**FBXO7 (F-box protein 7), Sus scrofa**

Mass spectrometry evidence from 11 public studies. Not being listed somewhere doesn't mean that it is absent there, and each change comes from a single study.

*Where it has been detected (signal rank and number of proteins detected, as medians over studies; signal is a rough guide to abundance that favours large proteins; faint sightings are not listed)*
  lung  rank 1900 of 6100 (1 study)
  lung  rank 2100 of 4600 (1 study)
  longissimus dorsi muscle  rank 2400 of 5100 (1 study)
  proximal colon  rank 2000 of 3500 (1 study)
  liver  rank 2600 of 5600 (1 study)
  heart left ventricle  rank 2300 of 3500 (1 study)
  pancreas  rank 3300 of 6500 (2 studies, 3000 to 3600)
  caudate nucleus  rank 3000 of 5100 (1 study)
  cerebral cortex  rank 3000 of 4600 (1 study)
  right atrium  rank 3200 of 5200 (1 study)
  pancreatic ductal organoids  rank 4100 of 8300 (1 study)
  left atrium  rank 3400 of 5200 (1 study)
  left ventricle  rank 3400 of 5000 (1 study)
  right ventricle  rank 3500 of 5000 (1 study)